# TG 18:0_36:0

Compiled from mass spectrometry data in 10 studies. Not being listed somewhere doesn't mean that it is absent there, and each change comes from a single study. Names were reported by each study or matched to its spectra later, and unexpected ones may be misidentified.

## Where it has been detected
blood plasma (Homo sapiens)  3 studies
blood serum (Homo sapiens)  1 study
umbilical cord blood plasma (Homo sapiens)  1 study
A549 cells (Homo sapiens)  1 study
bone marrow-derived macrophages (Mus musculus)  1 study
liver (Mus musculus)  1 study
blood plasma (Mus musculus)  1 study
white adipose tissue (Myotis lucifugus)  1 study

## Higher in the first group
streptozotocin-induced diabetes (16 weeks) vs non-diabetic vehicle, in blood plasma of adult male FVB/NJ mice: 6.2x (n=6)
acetylated LDL preload vs untreated, in bone marrow-derived macrophages from male C57BL/6J mice: 4.3x (n=4)
TLR2 ligand (48 h) vs untreated, in bone marrow-derived macrophages from male C57BL/6J mice: 1.7x (n=4)
TLR3 ligand (48 h) vs untreated, in bone marrow-derived macrophages from male C57BL/6J mice: 14x (n=4)
TLR4 ligand (48 h) vs untreated, in bone marrow-derived macrophages from male C57BL/6J mice: 22x (n=4); this study has 3 more such comparisons
TLR3 ligand (24 h) vs untreated, in bone marrow-derived macrophages differentiated in culture from C57BL/6J mice: 2.2x (n=4)
TLR4 ligand (24 h) vs untreated, in bone marrow-derived macrophages differentiated in culture from C57BL/6J mice: 3.7x (n=4)
TLR2 ligand (48 h) vs untreated, in bone marrow-derived macrophages differentiated in culture from C57BL/6J mice: 1.7x (n=4)
TLR3 ligand (48 h) vs untreated, in bone marrow-derived macrophages differentiated in culture from C57BL/6J mice: 8x (n=4); this study has 3 more such comparisons
TLR2 ligand (48 h) vs untreated, wild type, in bone marrow-derived macrophages from C57BL/6J mice: 2x (n=4)
TLR3 ligand (48 h) vs untreated, wild type, in bone marrow-derived macrophages from C57BL/6J mice: 7.4x (n=3)
TLR4 ligand (48 h) vs untreated, wild type, in bone marrow-derived macrophages from C57BL/6J mice: 11x (n=4)
TLR2 ligand (48 h) vs untreated, TRIF knockout, in bone marrow-derived macrophages from C57BL/6J mice: 1.6x (n=4); this study has 2 more such comparisons
TLR2 ligand (48 h) vs untreated, in bone marrow-derived macrophages from C57BL/6J mice: 1.8x (n=4)
TLR3 ligand (48 h) vs untreated, in bone marrow-derived macrophages from C57BL/6J mice: 15x (n=4)
TLR4 ligand (48 h) vs untreated, in bone marrow-derived macrophages from C57BL/6J mice: 12x (n=4)
TLR7 ligand (48 h) vs untreated, in bone marrow-derived macrophages from C57BL/6J mice: 5.6x (n=4); this study has 2 more such comparisons
TLR3 ligand vs untreated, in bone marrow-derived macrophages from C57BL/6J mice, wild-type: 6.9x (n=4)
TLR4 ligand vs untreated, in bone marrow-derived macrophages from C57BL/6J mice, wild-type: 5.9x (n=4)
TLR4 ligand plus interferon-gamma vs untreated, in bone marrow-derived macrophages from C57BL/6J mice, wild-type: 6.5x (n=4)
TLR4 ligand plus interferon-gamma vs untreated, in IFNAR knockout cells, in bone marrow-derived macrophages from C57BL/6J mice, IFNAR knockout: 2.9x (n=4)
chronic 10% CCl4 vs olive oil control, in liver of adult male mice: 1.7x (n=6)